Title: SLC9A7 (Sodium/hydrogen exchanger 7) in Homo sapiens

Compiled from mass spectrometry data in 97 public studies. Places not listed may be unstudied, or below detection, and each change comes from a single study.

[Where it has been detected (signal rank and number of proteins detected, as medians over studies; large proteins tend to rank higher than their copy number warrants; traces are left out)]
soleus muscle  rank 2000 of 5800 (1 study)
substantia nigra  rank 2100 of 5000 (2 studies, 1700 to 2500)
dermal fibroblasts  rank 2700 of 6700 (2 studies, 1500 to 3900)
iPSC-derived cortical neurons  rank 2400 of 4600 (1 study)
valve interstitial cells  rank 3200 of 7600 (1 study)
pancreatic neuroendocrine neoplasm  rank 3200 of 7000 (1 study)
entorhinal cortex  rank 2700 of 4800 (1 study)
PC-3 cells  rank 3300 of 7200 (4 studies, 2500 to 5200)
fibroblasts (Homo sapiens with Murine respirovirus)  rank 3400 of 7300 (1 study)
fibroblasts  rank 3400 of 7300 (1 study)
hepatic stellate cells  rank 3300 of 6400 (1 study)
ARPE-19 cells  rank 3800 of 8300 (1 study)
CA1 region of hippocampus  rank 3100 of 5300 (1 study)
skin fibroblasts  rank 3300 of 5700 (3 studies, 2100 to 3400)
monocyte-derived macrophages  rank 3500 of 6300 (2 studies, 2800 to 4200)
Hs 578T cells  rank 3400 of 5800 (1 study)
OCI-Ly1 cells  rank 4000 of 7900 (1 study)
iPSC-derived neurons  rank 3900 of 7500 (2 studies, 3800 to 3900)
BT-20 cells  rank 4100 of 8100 (1 study)
KBM-7 cells  rank 4000 of 7500 (1 study)
MCF7 cells  rank 4000 of 7300 (4 studies, 3300 to 4200)
PSN1 cells  rank 4400 of 8900 (1 study)
perirhinal cortex  rank 3400 of 4900 (1 study)
MDA-MB-231 cells  rank 4700 of 9300 (5 studies, 3500 to 6300)
Calu-3 cells  rank 4200 of 7400 (1 study)
IMR-90 cells  rank 4200 of 7500 (1 study)
CD4+ T cells  rank 4300 of 7700 (1 study)
HT-1080 cells  rank 4700 of 8900 (1 study)
RKO cells  rank 4300 of 7300 (1 study)
mesenchymal stem cells  rank 4100 of 6300 (1 study)
skin tumor  rank 4100 of 6500 (1 study)
Ramos cells  rank 4300 of 6800 (1 study)
HCCLM3 cells  rank 4000 of 5800 (1 study)
prefrontal cortex  rank 4900 of 8500 (1 study)
Calu-3 cells (Homo sapiens with Severe acute respiratory syndrome coronavirus 2)  rank 4600 of 7400 (3 studies, 3400 to 5200)
PANC-1 cells  rank 4700 of 7600 (2 studies, 4000 to 5400)
kidney tubular epithelial cells  rank 5200 of 9200 (1 study)
cerebral organoids  rank 4800 of 7800 (1 study)
HFFF2 cells  rank 4400 of 6700 (1 study)
white matter  rank 4500 of 6900 (1 study)
T47D cells  rank 4500 of 6900 (1 study)
LNCaP AI cells  rank 4500 of 6700 (1 study)
articular chondrocytes  rank 4800 of 7200 (1 study)
N/TERT-1 keratinocytes  rank 4700 of 6900 (1 study)
Merkel cell carcinoma xenograft tumor (Homo sapiens with Mus musculus)  rank 5900 of 11000 (1 study)
foreskin fibroblasts  rank 4900 of 7200 (1 study)
MFM223 and MDA-MB-231 cells  rank 4800 of 6900 (1 study)
hippocampal graft (Homo sapiens with Mus musculus)  rank 5100 of 7600 (1 study)
NALM-6 cells  rank 5400 of 8100 (1 study)
embryoid bodies  rank 5800 of 8900 (1 study)
embryonic stem cells  rank 6000 of 8900 (1 study)
MDA-MB-468 cells  rank 6600 of 11000 (1 study)
MIA PaCa-2 cells  rank 5900 of 8600 (1 study)

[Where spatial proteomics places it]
cytoplasm (UniProt gives Golgi and recycling endosome membrane)  MRC-5 cells, fibroblasts
plasma membrane  iNeurons

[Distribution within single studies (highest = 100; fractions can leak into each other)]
thyroid cancer cells 100, pleura cancer cell lines 93, pancreas cancer cell lines 92, urinary tract cancer cells 83, down to bone cancer cell lines 30
HCC1954 cells 100, MCF7 cells 82, HCC1937 cells 71, HCC1187 cells 61, down to HCC1569 cells 29
SUM149PT cells 100, MCF7 cells 78, HCC38 cells 71, HCC1143 cells 69, down to CAL-51 cells 44
MDA-MB-468 cells 100, MDA-MB-231 cells 92, SUM185PE cells 79, HCC1937 cells 66, down to HCC2157 cells 35
foreskin fibroblasts 100, embryoid bodies 62, embryonic stem cells 51
EBV B lymphoblastoid cells cell surface 100, TOM-1 cells cell surface 70, REH cells cell surface 52, SUP-B15 cells cell surface 38, down to BEL-1 cells cell surface 21
COG-LL-355h cells 100, COG-LL-356h cells 56, Kasumi-10 cells 50, CCRF-SB cells 50, down to MOLT-17 cells 8
astrocytes 100, GIN28 cells 33
fractions of HEK293T cells: SEC61b-positive ER membrane vesicles 100, microsomes 73, whole 27

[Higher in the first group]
cortical organoids (IDMA medium) vs undifferentiated iPSCs [10-week cortical organoids differentiated from human induced pluripotent stem cells vs human induced pluripotent stem cells (UCLiOO017-A-1 line)]: quantified only in IDMA organoid (n=3)
vaccinia virus infection (18 h) vs mock [human HFFF-TERT fibroblasts, cell-surface glycoprotein enrichment]: 2.2x (n=2)
Inflachromene (5 days) vs untreated [proliferative early-passage human IMR90 lung fibroblasts]: 1.5x (n=3)
hydrogen peroxide (2 h, lysed 24 h later) vs untreated [proliferative early-passage human IMR90 lung fibroblasts]: 1.5x (n=3)
Ngn2-induced neurons (18 days) vs hiPSCs [human hiPSC-derived Ngn2-induced neurons vs human hiPSCs]: 10x (n=2)
day 14 of neuronal induction vs undifferentiated iPSCs [human iPSC-derived cells carrying doxycycline-inducible NGN2, cultured feeder-free]: 2.5x (n=3)
erdafitinib-resistant vs parental [human JMSU1 bladder cancer cells]: 2.1x (n=3)
differentiation day 4 (96 h) vs proliferating myoblasts (day -1) [immortalized human KM155C25 skeletal muscle satellite cells]: 1.5x (n=3)
long-term estrogen deprivation vs parental regular medium [human MCF7 breast cancer cells]: 2.2x (n=3)
palbociclib (7 days) vs DMSO, in serum-containing medium [human MDA-MB-231 breast cancer cells]: 1.8x (n=2)
palbociclib (7 days) vs DMSO, serum-free medium for the last 24 h [human MDA-MB-231 breast cancer cells]: 1.5x (n=3)
500 nM brequinar (7 days) vs DMSO [human PaTu-8902 pancreatic cancer cells]: 1.6x (n=3)
5 uM brequinar (7 days) vs DMSO [human PaTu-8902 pancreatic cancer cells]: 2.1x (n=3)
5 uM brequinar (24 h) vs DMSO [human PaTu-8988T pancreatic cancer cells]: 1.4x (n=3)
PC3 prostate cancer cells vs benign RWPE-1 cells, both in MEM [human PC3 prostate cancer cells vs human RWPE-1 benign prostate epithelial cells]: 1.8x (n=3)
palbociclib 6 days vs 2 days [human RPE1 cells arrested in G1 with palbociclib]: 1.7x (n=3)
enlarged cells vs contact-inhibited cells, both in palbociclib for 6 days [human RPE1 cells arrested in G1 with palbociclib]: 1.3x (n=3)
aging vs control [human WI-38 fibroblast cells]: 2.1x

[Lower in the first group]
SARS-CoV-2 infection vs mock [primary human brain astrocytes cultured from healthy cortical tissue]: 1.3x (n=3)
HIV-1 and SARS-CoV-2 co-infection vs mock [primary human brain astrocytes cultured from healthy cortical tissue]: 1.4x (n=3)
EBV infection (2 days) vs uninfected [primary B cells isolated from human peripheral blood and cultured]: 1.5x (n=3)
EBV infection (4 days) vs uninfected [primary B cells isolated from human peripheral blood and cultured]: 1.4x (n=3)
conversion into adipocyte-like cells vs non-converted fibroblasts [normal human dermal fibroblasts cultured in vitro]: 11x (n=6)
embryoid bodies vs iPSCs [embryoid bodies differentiated from human hi12 iPSCs vs human hi12 induced pluripotent stem cells]: 1.6x (n=3)
gefitinib-resistant HCC827/GR vs parental HCC827 [human HCC827 lung adenocarcinoma cells]: quantified only in HCC827 parental (n=3)
BRG1 knockout after 8 months vs early time point [human HCT116 colorectal cancer cells]: 1.4x (n=2)
day 12 vs day 0 of neuronal differentiation [H9 human embryonic stem cells differentiating into induced neurons by NGN2 induction]: 1.3x (n=2)
iPSC 201B7 vs parental dermal fibroblasts [human induced pluripotent stem cells 201B7 vs human dermal fibroblasts HDF1388 in culture]: 5.9x (n=3)
LNCaP prostate cancer cells vs benign RWPE-1 cells, both in MEM [human LNCaP prostate cancer cells vs human RWPE-1 benign prostate epithelial cells]: 1.6x (n=3)
CL1-5 cell line vs CL1-0 cell line [membrane proteins from human lung adenocarcinoma cell lines]: 1.5x (n=3)

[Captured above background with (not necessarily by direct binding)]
CD47 pull-down vs control vector [anti-HA pull-downs from human glioblastoma cells]: quantified only in CD47 full length (n=3)
FLAG-ACAD11 pull-down vs empty vector control pull-down [anti-FLAG pull-downs from human HEK293 cells]: quantified only in FLAG-ACAD11 (n=5)
EGFP-MAST1 truncation mast27 pull-down vs EGFP alone [GFP-Trap pull-downs from human HEK293 cells overexpressing EGFP-tagged constructs]: quantified only in MAST1 trunc 27 (n=3)
EGFP-MAST1 truncation mast168 pull-down vs EGFP alone [GFP-Trap pull-downs from human HEK293 cells overexpressing EGFP-tagged constructs]: quantified only in MAST1 trunc 168 (n=3)

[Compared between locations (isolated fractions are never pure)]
late vs early endosomes, infected without amphotericin B [Homo sapiens A549 cells]: 1.5x lower (n=3)
density fraction 4 (endo-lysosomal-enriched EVs) vs fraction 1 (plasma membrane-enriched EVs) [extracellular vesicles isolated by density gradient from postmortem brain tissue of individuals with Alzheimer's disease]: 1.8x higher (n=8)
foreskin fibroblasts vs HS980 embryonic stem cells [Homo sapiens]: 1.9x higher (n=3)
microsomes vs cell lysate [human HEK293T cells expressing cleavable epitope-tagged SEC61b]: 2.6x higher (n=3)
RS4;11 B-ALL cells vs EBV B lymphoblastoid cells [Homo sapiens cell surface]: 4.7x lower (n=3)

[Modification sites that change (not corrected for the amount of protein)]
S545 phosphorylation (Q96T83): DYRK1A(WT)-SFB overexpression vs parental [human RPE-1 retinal pigment epithelial cells]: 1.5x higher (n=4)
S545 phosphorylation (Q96T83): kinase-dead DYRK1A(K188R)-SFB vs wild-type DYRK1A-SFB overexpression [human RPE-1 retinal pigment epithelial cells]: 1.4x lower (n=4)
S573 phosphorylation (Q96T83): additional 10% serum (10 min) vs untreated [human SU-DHL-4 cells]: 6.8x higher (n=4)
S693 phosphorylation (Q96T83): 30 min anti-IgM stimulation vs unstimulated, both with DMSO solvent [human BL-2 Burkitt lymphoma cells]: 3.1x higher (n=2)
S693 phosphorylation (Q96T83): 10% serum (10 min) vs untreated [human MIA PaCa-2 cells]: 17x higher (n=4)
S693 phosphorylation (Q96T83): vvDD-IL2 vaccinia virus infection vs mock [human PANC-1 pancreatic carcinoma cells]: 2.2x higher (n=4)
S693 phosphorylation (Q96T83): LB-100 (4 µM, 12 h) vs untreated [human SW-480 colorectal adenocarcinoma cells]: 2.5x higher (n=4)
S695 phosphorylation (Q96T83): 10% serum (10 min) vs untreated [human HaCaT cells]: 30x lower (n=4)
S695 phosphorylation (Q96T83): vvDD-IL2 vaccinia virus infection vs mock [human PANC-1 pancreatic carcinoma cells]: 2x lower (n=4)
S695 phosphorylation (Q96T83): additional 10% serum (10 min) vs untreated [human SU-DHL-4 cells]: 1.7x lower (n=4)